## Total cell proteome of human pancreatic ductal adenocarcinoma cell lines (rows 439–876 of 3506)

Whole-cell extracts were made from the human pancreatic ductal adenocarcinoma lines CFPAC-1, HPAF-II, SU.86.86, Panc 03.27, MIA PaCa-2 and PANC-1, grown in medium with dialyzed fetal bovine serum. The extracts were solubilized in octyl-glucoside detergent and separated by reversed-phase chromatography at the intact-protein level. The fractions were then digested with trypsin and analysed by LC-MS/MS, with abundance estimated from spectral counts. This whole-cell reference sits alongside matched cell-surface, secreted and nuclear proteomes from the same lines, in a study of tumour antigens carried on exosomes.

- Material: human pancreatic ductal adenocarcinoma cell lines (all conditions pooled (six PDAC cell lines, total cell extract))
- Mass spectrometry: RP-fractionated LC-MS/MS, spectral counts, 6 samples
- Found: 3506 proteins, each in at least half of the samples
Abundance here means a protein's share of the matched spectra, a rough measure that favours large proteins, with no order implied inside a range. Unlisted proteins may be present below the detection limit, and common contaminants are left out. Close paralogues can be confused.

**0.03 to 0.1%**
Gene,Description
ACAD9,"Complex I assembly factor ACAD9, mitochondrial"
ACSL3,Fatty acid CoA ligase Acsl3
AGRN,Agrin
AIMP1,Aminoacyl tRNA synthase complex-interacting multifunctional protein 1
AKAP12,A-kinase anchor protein 12
AKR1A1,Aldo-keto reductase family 1 member A1
AKR1C3,Aldo-keto reductase family 1 member C3
ALYREF,THO complex subunit 4
AP1B1,AP-1 complex subunit beta-1
API5,Apoptosis inhibitor 5
APLP2,Amyloid beta precursor like protein 2
ARPC2,Actin-related protein 2/3 complex subunit 2
ASPDH,Aspartate dehydrogenase domain-containing protein
ASPH,Aspartyl/asparaginyl beta-hydroxylase
ATL3,Atlastin-3
ATP1A1,Sodium/potassium-transporting ATPase subunit alpha-1
ATP5PB,"ATP synthase peripheral stalk subunit b, mitochondrial"
ATP5PD,"ATP synthase peripheral stalk subunit d, mitochondrial"
ATP5PF,"ATP synthase peripheral stalk subunit F6, mitochondrial"
ATXN2L,Ataxin-2-like protein
BAG3,BAG family molecular chaperone regulator 3
BID,BH3-interacting domain death agonist
BPNT1,"3'(2'),5'-bisphosphate nucleotidase 1"
BUB3,Mitotic checkpoint protein BUB3
CAPZA2,F-actin-capping protein subunit alpha-2
CAT,Catalase
CCT7,T-complex protein 1 subunit eta
CHORDC1,Cysteine and histidine-rich domain-containing protein 1
CMPK1,UMP-CMP kinase
CORO1C,Coronin-1C
CTSZ,Cathepsin Z
CUTA,Protein CutA
CYB5R3,NADH-cytochrome b5 reductase 3
DCTN2,Dynactin subunit 2
DDAH1,"N(G),N(G)-dimethylarginine dimethylaminohydrolase 1"
DDT,D-dopachrome decarboxylase
DDX6,Probable ATP-dependent RNA helicase DDX6
DENR,Density-regulated protein
DIAPH1,Protein diaphanous homolog 1
DLD,"Dihydrolipoyl dehydrogenase, mitochondrial"
DNAJA2,DnaJ homolog subfamily A member 2
DPYSL2,Dihydropyrimidinase-related protein 2
ECI1,"Enoyl-CoA delta isomerase 1, mitochondrial"
EIF1,Eukaryotic translation initiation factor 1
EIF2S2,Eukaryotic translation initiation factor 2 subunit 2
EIF3E,Eukaryotic translation initiation factor 3 subunit E
EIF3H,Eukaryotic translation initiation factor 3 subunit H
EIF3I,Eukaryotic translation initiation factor 3 subunit I
EIF3K,Eukaryotic translation initiation factor 3 subunit K
EIF4A2,Eukaryotic initiation factor 4A-II
EIF5,Eukaryotic translation initiation factor 5
EPCAM,Epithelial cell adhesion molecule
ETFB,Electron transfer flavoprotein subunit beta
FDFT1,Squalene synthase
FKBP1A,Peptidyl-prolyl cis-trans isomerase FKBP1A
G3BP2,Ras GTPase-activating protein-binding protein 2
GATD3,"Glutamine amidotransferase-like class 1 domain-containing protein 3, mitochondrial"
GGCT,Gamma-glutamylcyclotransferase
GLOD4,Glyoxalase domain-containing protein 4
GRHPR,Glyoxylate reductase/hydroxypyruvate reductase
GSPT1,Eukaryotic peptide chain release factor GTP-binding subunit ERF3A
GSR,"Glutathione reductase, mitochondrial"
GSTO1,Glutathione S-transferase omega-1
HADHB,"Trifunctional enzyme subunit beta, mitochondrial"
HDGFL2,Hepatoma-derived growth factor-related protein 2
HEXB,Beta-hexosaminidase subunit beta
HMGA1,High mobility group protein HMG-I/HMG-Y
HNRNPH1,Heterogeneous nuclear ribonucleoprotein H
HNRNPM,Heterogeneous nuclear ribonucleoprotein M
HSD17B12,Very-long-chain 3-oxoacyl-CoA reductase
HSPE1-MOB4,Protein HSPE1-MOB4
IARS2,"Isoleucine--tRNA ligase, mitochondrial"
IFI35,Interferon-induced 35 kDa protein
IPO5,Importin-5
ITGA3,Integrin alpha-3
KARS1,Lysine--tRNA ligase
KIF5B,Kinesin-1 heavy chain
KPNA4,Importin subunit alpha-3
LAD1,Ladinin-1
LTA4H,Leukotriene A-4 hydrolase
MARS1,"Methionine--tRNA ligase, cytoplasmic"
MIA3,Transport and Golgi organization protein 1 homolog
MTCH2,Mitochondrial carrier homolog 2
MTDH,Protein LYRIC
MYH14,Myosin-14
NANS,N-acetylneuraminate-9-phosphate synthase
NAP1L1,"Isoform of P55209, Nucleosome assembly protein 1-like 1"
NAP1L4,Nucleosome assembly protein 1-like 4
NARS1,"Asparagine--tRNA ligase, cytoplasmic"
NDUFAB1,"Acyl carrier protein, mitochondrial"
NHERF1,Na(+)/H(+) exchange regulatory cofactor NHE-RF1
NIT2,Omega-amidase NIT2
NSFL1C,NSFL1 cofactor p47
NUCB1,Nucleobindin-1
NUDC,Nuclear migration protein nudC
NUDT5,ADP-sugar pyrophosphatase
OLA1,Obg-like ATPase 1
PA2G4,Proliferation-associated protein 2G4
PABPC4,Polyadenylate-binding protein 4
PCBP2,Poly(rC)-binding protein 2
PDCD6IP,Programmed cell death 6-interacting protein
PDHB,"Pyruvate dehydrogenase E1 component subunit beta, mitochondrial"
PFKP,"ATP-dependent 6-phosphofructokinase, platelet type"
PGLS,6-phosphogluconolactonase
PHGDH,D-3-phosphoglycerate dehydrogenase
PITRM1,"Presequence protease, mitochondrial"
PRMT1,Protein arginine N-methyltransferase 1
PRRC2C,Protein PRRC2C
PSMA1,Proteasome subunit alpha type-1
PSMA3,Proteasome subunit alpha type-3
PSMA4,Proteasome subunit alpha type-4
PSMA7,Proteasome subunit alpha type-7
PSMB1,Proteasome subunit beta type-1
PSMB10,Proteasome subunit beta type-10
PSMB2,Proteasome subunit beta type-2
PSMB6,Proteasome subunit beta type-6
RAB14,Ras-related protein Rab-14
RARS1,"Arginine--tRNA ligase, cytoplasmic"
RBBP7,Histone-binding protein RBBP7
RBMX,"RNA-binding motif protein, X chromosome"
RPL11,Large ribosomal subunit protein uL5
RPL15,Large ribosomal subunit protein eL15
RPL23,Large ribosomal subunit protein uL14
RPL7A,Large ribosomal subunit protein eL8
RPN2,Dolichyl-diphosphooligosaccharide--protein glycosyltransferase subunit 2
RPS5,Small ribosomal subunit protein uS7
S100P,Protein S100-P
SEPTIN2,Septin-2
SERBP1,SERPINE1 mRNA-binding protein 1
SF1,Splicing factor 1
SFPQ,"Splicing factor, proline- and glutamine-rich"
SHMT2,"Serine hydroxymethyltransferase, mitochondrial"
SLC25A5,ADP/ATP translocase 2
SNRPD1,Small nuclear ribonucleoprotein Sm D1
SNRPD2,Small nuclear ribonucleoprotein Sm D2
SPR,Sepiapterin reductase
SQOR,"Sulfide:quinone oxidoreductase, mitochondrial"
SRI,Sorcin
STAU1,Double-stranded RNA-binding protein Staufen homolog 1
STMN1,Stathmin
SUB1,Activated RNA polymerase II transcriptional coactivator p15
SUGT1,Protein SGT1 homolog
TARS1,"Threonine--tRNA ligase 1, cytoplasmic"
TIMP1,Metalloproteinase inhibitor 1
TJP1,Tight junction protein 1
TMPO,"Lamina-associated polypeptide 2, isoform alpha"
TP53BP1,TP53-binding protein 1
TPM1,Tropomyosin alpha-1 chain
TTLL12,Tubulin--tyrosine ligase-like protein 12
TUBB6,Tubulin beta-6 chain
TXNDC5,Thioredoxin domain-containing protein 5
UBAP2L,Ubiquitin-associated protein 2-like
UBE2I,SUMO-conjugating enzyme UBC9
USP14,Ubiquitin carboxyl-terminal hydrolase 14
VAPA,Vesicle-associated membrane protein-associated protein A
VAT1,Synaptic vesicle membrane protein VAT-1 homolog
WASHC2A,WASH complex subunit 2A
XPO1,Exportin-1
YAP1,Transcriptional coactivator YAP1
YARS1,"Tyrosine--tRNA ligase, cytoplasmic"
YBX3,Y-box-binding protein 3

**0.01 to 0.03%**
Gene,Protein name
ACIN1,"Isoform of Q9UKV3, Apoptotic chromatin condensation inducer in the nucleus"
ACOX1,Peroxisomal acyl-coenzyme A oxidase 1
ACP1,Low molecular weight phosphotyrosine protein phosphatase
ACTR1A,Alpha-centractin
ADH5,Alcohol dehydrogenase class-3
AFDN,Afadin
AHSA1,Activator of 90 kDa heat shock protein ATPase homolog 1
AIFM1,"Apoptosis-inducing factor 1, mitochondrial"
AIP,AH receptor-interacting protein
AKR1B1,Aldo-keto reductase family 1 member B1
ALCAM,CD166 antigen
ALDH1B1,"Aldehyde dehydrogenase X, mitochondrial"
ALDOC,Fructose-bisphosphate aldolase C
ANP32B,Acidic leucine-rich nuclear phosphoprotein 32 family member B
ANP32E,Acidic leucine-rich nuclear phosphoprotein 32 family member E
APMAP,Adipocyte plasma membrane-associated protein
APOL2,Apolipoprotein L2
ARF5,ADP-ribosylation factor 5
ARF6,ADP-ribosylation factor 6
ARFIP1,Arfaptin-1
ARHGAP1,Rho GTPase-activating protein 1
ASAH1,Acid ceramidase
ASL,Argininosuccinate lyase
ATP1B1,Sodium/potassium-transporting ATPase subunit beta-1
ATP1B3,Sodium/potassium-transporting ATPase subunit beta-3
ATP2A2,Sarcoplasmic/endoplasmic reticulum calcium ATPase 2
ATP5F1D,"ATP synthase F(1) complex subunit delta, mitochondrial"
ATP5PO,"ATP synthase peripheral stalk subunit OSCP, mitochondrial"
B2M,Beta-2-microglobulin
BAIAP2L1,BAR/IMD domain-containing adapter protein 2-like 1
BANF1,Barrier-to-autointegration factor
BIN1,Myc box-dependent-interacting protein 1
BOLA2,BolA-like protein 2
BSG,Basigin
BTF3L4,Transcription factor BTF3 homolog 4
BZW1,eIF5-mimic protein 2
C11orf54,Ester hydrolase C11orf54
CALB2,Calretinin
CAPZA1,F-actin-capping protein subunit alpha-1
CARS1,"Cysteine--tRNA ligase, cytoplasmic"
CBX5,Chromobox protein homolog 5
CD59,CD59 glycoprotein
CDC5L,Cell division cycle 5-like protein
CDH1,Cadherin-1
CDH2,Cadherin-2
CEACAM6,Cell adhesion molecule CEACAM6
CGN,Cingulin
CHMP4B,Charged multivesicular body protein 4b
CLSTN1,Calsyntenin-1
CNN2,Calponin-2
COPE,Coatomer subunit epsilon
COX5A,"Cytochrome c oxidase subunit 5A, mitochondrial"
CPNE1,Copine-1
CPNE3,Copine-3
CRABP2,Cellular retinoic acid-binding protein 2
CRYZ,Quinone oxidoreductase
CTNNB1,Catenin beta-1
CTNND1,Catenin delta-1
CTSA,Lysosomal protective protein
DARS1,"Aspartate--tRNA ligase, cytoplasmic"
DAZAP1,DAZ-associated protein 1
DCBLD2,"Discoidin, CUB and LCCL domain-containing protein 2"
DCPS,m7GpppX diphosphatase
DCTN1,Dynactin subunit 1
DDAH2,Putative hydrolase DDAH2
DDOST,Dolichyl-diphosphooligosaccharide--protein glycosyltransferase 48 kDa subunit
DDX17,Probable ATP-dependent RNA helicase DDX17
DDX39A,ATP-dependent RNA helicase DDX39A
DECR1,"2,4-dienoyl-CoA reductase [(3E)-enoyl-CoA-producing], mitochondrial"
DEK,Protein DEK
DHX15,ATP-dependent RNA helicase DHX15
DLAT,"Dihydrolipoyllysine-residue acetyltransferase component of pyruvate dehydrogenase complex, mitochondrial"
DNAJB1,DnaJ homolog subfamily B member 1
DNAJC8,DnaJ homolog subfamily C member 8
DNPH1,5-hydroxymethyl-dUMP N-hydrolase
DYNC1LI2,Cytoplasmic dynein 1 light intermediate chain 2
EFHD2,EF-hand domain-containing protein D2
EGFR,Epidermal growth factor receptor
EHD4,EH domain-containing protein 4
EIF2B1,Translation initiation factor eIF2B subunit alpha
EIF2S1,Eukaryotic translation initiation factor 2 subunit 1
EIF2S3,Eukaryotic translation initiation factor 2 subunit 3
EIF3A,Eukaryotic translation initiation factor 3 subunit A
EIF3F,Eukaryotic translation initiation factor 3 subunit F
EIF3G,Eukaryotic translation initiation factor 3 subunit G
EIF3J,Eukaryotic translation initiation factor 3 subunit J
EIF6,Eukaryotic translation initiation factor 6
ELOC,Elongin-C
EMD,Emerin
EML4,Echinoderm microtubule-associated protein-like 4
EPB41L1,Band 4.1-like protein 1
EPS8L2,Epidermal growth factor receptor kinase substrate 8-like protein 2
ERAP1,Endoplasmic reticulum aminopeptidase 1
ERH,Enhancer of rudimentary homolog
ERP44,Endoplasmic reticulum resident protein 44
ESYT2,"Isoform of A0FGR8, Extended synaptotagmin-2"
F3,Tissue factor
FAM136A,Protein FAM136A
FUBP3,Far upstream element-binding protein 3
GART,Trifunctional purine biosynthetic protein adenosine-3
GGH,Gamma-glutamyl hydrolase
GLRX,Glutaredoxin-1
GMPS,GMP synthase [glutamine-hydrolyzing]
GOLGB1,Golgin subfamily B member 1
GPKOW,G-patch domain and KOW motifs-containing protein
GRIPAP1,GRIP1-associated protein 1
GRPEL1,"GrpE protein homolog 1, mitochondrial"
GSTK1,Glutathione S-transferase kappa 1
H1-5,Histone H1.5
H2BC11,Histone H2B type 1-J
H2BC12,Histone H2B type 1-K
HARS1,"Histidine--tRNA ligase, cytoplasmic"
HCFC1,Host cell factor 1
HDLBP,"Isoform of Q00341, High density lipoprotein binding protein (Vigilin), isoform CRA_a"
HEXIM1,Protein HEXIM1
HINT2,Adenosine 5'-monophosphoramidase HINT2
HMGB2,High mobility group protein B2
HMGB3,High mobility group protein B3
HNRNPA0,Heterogeneous nuclear ribonucleoprotein A0
HNRNPR,Heterogeneous nuclear ribonucleoprotein R
HSD17B11,Estradiol 17-beta-dehydrogenase 11
IARS1,"Isoleucine--tRNA ligase, cytoplasmic"
IDH2,"Isocitrate dehydrogenase [NADP], mitochondrial"
IFIT3,Interferon-induced protein with tetratricopeptide repeats 3
IGF2BP3,Insulin-like growth factor 2 mRNA-binding protein 3
IMPA1,Inositol monophosphatase 1
IPO7,Importin-7
ITPA,Inosine triphosphate pyrophosphatase
JUP,Junction plakoglobin
KGD4,Alpha-ketoglutarate dehydrogenase component 4
KHDRBS1,"KH domain-containing, RNA-binding, signal transduction-associated protein 1"
LAMB1,Laminin subunit beta-1
LIPA,Lysosomal acid lipase/cholesteryl ester hydrolase
LMAN1,Protein ERGIC-53
LMAN2,Vesicular integral-membrane protein VIP36
LONP1,"Isoform of P36776, Lon protease homolog, mitochondrial"
LRRC59,Leucine-rich repeat-containing protein 59
MANF,Mesencephalic astrocyte-derived neurotrophic factor
MARCKS,Myristoylated alanine-rich C-kinase substrate
MARCKSL1,MARCKS-related protein
MAT2A,S-adenosylmethionine synthase isoform type-2
MAVS,Mitochondrial antiviral-signaling protein
MCM3,DNA replication licensing factor MCM3
ME1,NADP-dependent malic enzyme
MGST1,Microsomal glutathione S-transferase 1
MIA2,Melanoma inhibitory activity protein 2
MRPL12,Large ribosomal subunit protein bL12m
MT-CO2,Cytochrome c oxidase subunit 2
MYDGF,Myeloid-derived growth factor
MYG1,MYG1 exonuclease
NIBAN2,Protein Niban 2
NIPSNAP1,Protein NipSnap homolog 1
NMI,N-myc-interactor
NPLOC4,Nuclear protein localization protein 4 homolog
NRDC,Nardilysin
NUCB2,"Isoform of P80303, Nucleobindin 2, isoform CRA_b"
NUDT21,Cleavage and polyadenylation specificity factor subunit 5
NUP50,Nuclear pore complex protein Nup50
OAT,"Ornithine aminotransferase, mitochondrial"
OGDH,2-oxoglutarate dehydrogenase complex component E1
OGFR,Opioid growth factor receptor
OTUB1,Ubiquitin thioesterase OTUB1
PACSIN2,Protein kinase C and casein kinase substrate in neurons protein 2
PAFAH1B3,Platelet-activating factor acetylhydrolase IB subunit alpha1
PDCD4,Programmed cell death protein 4
PDCD6,Programmed cell death protein 6
PDLIM5,PDZ and LIM domain protein 5
PEA15,Astrocytic phosphoprotein PEA-15
PFDN5,Prefoldin subunit 5
PHB2,Prohibitin-2
PHPT1,14 kDa phosphohistidine phosphatase
PLAU,Urokinase-type plasminogen activator
PLPBP,Pyridoxal phosphate homeostasis protein
PPIF,"Peptidyl-prolyl cis-trans isomerase F, mitochondrial"
PPP1CA,Serine/threonine-protein phosphatase PP1-alpha catalytic subunit
PPP1R14B,Protein phosphatase 1 regulatory subunit 14B
PRPF8,Pre-mRNA-processing-splicing factor 8
PRRC1,Protein PRRC1
PRRC2A,Protein PRRC2A
PSMA6,Proteasome subunit alpha type-6
PSMB9,Proteasome subunit beta type-9
PSMC2,26S proteasome regulatory subunit 7
PSMC4,26S proteasome regulatory subunit 6B
PSMC6,26S proteasome regulatory subunit 10B
PSMD11,26S proteasome non-ATPase regulatory subunit 11
PSMD13,26S proteasome non-ATPase regulatory subunit 13
PSMD14,26S proteasome non-ATPase regulatory subunit 14
PSMD4,26S proteasome non-ATPase regulatory subunit 4
PSMD6,26S proteasome non-ATPase regulatory subunit 6
PSME3,Proteasome activator complex subunit 3
PTPN11,Tyrosine-protein phosphatase non-receptor type 11
PYCARD,Apoptosis-associated speck-like protein containing a CARD
PYGL,"Glycogen phosphorylase, liver form"
QSOX1,Sulfhydryl oxidase 1
RAB2A,Ras-related protein Rab-2A
RAB5C,Ras-related protein Rab-5C
RAD23B,UV excision repair protein RAD23 homolog B
RALY,RNA-binding protein Raly
RANGAP1,Ran GTPase-activating protein 1
RBM3,RNA-binding protein 3
RCC1,Regulator of chromosome condensation
REEP5,Receptor expression-enhancing protein 5
RPL13A,Large ribosomal subunit protein uL13
RPL18A,Large ribosomal subunit protein eL20
RPL30,Large ribosomal subunit protein eL30
RPL32,Large ribosomal subunit protein eL32
RPS14,Small ribosomal subunit protein uS11
RPS19,Small ribosomal subunit protein eS19
RPS21,Small ribosomal subunit protein eS21
RPS24,Small ribosomal subunit protein eS24
RPS26,Small ribosomal subunit protein eS26
RPS3A,Small ribosomal subunit protein eS1
RPS6,Small ribosomal subunit protein eS6
RPS8,Small ribosomal subunit protein eS8
RRM2,Ribonucleoside-diphosphate reductase subunit M2
RUVBL1,RuvB-like 1
S100A13,Protein S100-A13
S100A4,Protein S100-A4
SARG,Specifically androgen-regulated gene protein
SARS1,"Serine--tRNA ligase, cytoplasmic"
SCCPDH,Saccharopine dehydrogenase-like oxidoreductase
SCFD1,Sec1 family domain-containing protein 1
SDC4,Syndecan-4
SDF4,45 kDa calcium-binding protein
SDHA,"Succinate dehydrogenase [ubiquinone] flavoprotein subunit, mitochondrial"
SEC24C,Protein transport protein Sec24C
SEPTIN7,Septin-7
SERPINB9,Serpin B9
SF3A3,Splicing factor 3A subunit 3
SGTA,Small glutamine-rich tetratricopeptide repeat-containing protein alpha
SH3BGRL,Adapter SH3BGRL
SHTN1,Shootin-1
SLC25A3,Solute carrier family 25 member 3
SMARCC2,SWI/SNF complex subunit SMARCC2
SMS,Spermine synthase
SNAP23,Synaptosomal-associated protein 23
SOD2,"Superoxide dismutase [Mn], mitochondrial"
SPINT1,Kunitz-type protease inhibitor 1
SRRM2,Serine/arginine repetitive matrix protein 2
SRSF2,Serine/arginine-rich splicing factor 2
SRSF9,Serine/arginine-rich splicing factor 9
SSR4,Translocon-associated protein subunit delta
STX7,Syntaxin-7
SUCLG2,"Succinate--CoA ligase [GDP-forming] subunit beta, mitochondrial"
SUMO3,Small ubiquitin-related modifier 3
SYAP1,Synapse-associated protein 1
TBCB,Tubulin-folding cofactor B
TBCE,Tubulin-specific chaperone E
TCOF1,Treacle protein
TES,Testin
TFG,Protein TFG
TIMM44,Mitochondrial import inner membrane translocase subunit TIM44
TMED10,Transmembrane emp24 domain-containing protein 10
TMEM14C,Transmembrane protein 14C
TMOD3,Tropomodulin-3
TNPO1,Transportin-1
TNS3,Tensin-3
TOMM34,Mitochondrial import receptor subunit TOM34
TP53I3,Quinone oxidoreductase PIG3
TPD52,Tumor protein D52
TRIP11,Thyroid receptor-interacting protein 11
TTC1,Tetratricopeptide repeat protein 1
TUBB3,Tubulin beta-3 chain
TUBB4A,Tubulin beta-4A chain
TWF2,Twinfilin-2
TXLNA,Alpha-taxilin
TXNDC12,Thioredoxin domain-containing protein 12
TXNL1,Thioredoxin-like protein 1
U2AF2,Splicing factor U2AF 65 kDa subunit
UACA,Uveal autoantigen with coiled-coil domains and ankyrin repeats
UBE2L3,Ubiquitin-conjugating enzyme E2 L3
UBE2N,Ubiquitin-conjugating enzyme E2 N
UBQLN2,Ubiquilin-2
UCHL3,Ubiquitin carboxyl-terminal hydrolase isozyme L3
UQCRC1,"Cytochrome b-c1 complex subunit 1, mitochondrial"
UROD,Uroporphyrinogen decarboxylase
XPNPEP1,Xaa-Pro aminopeptidase 1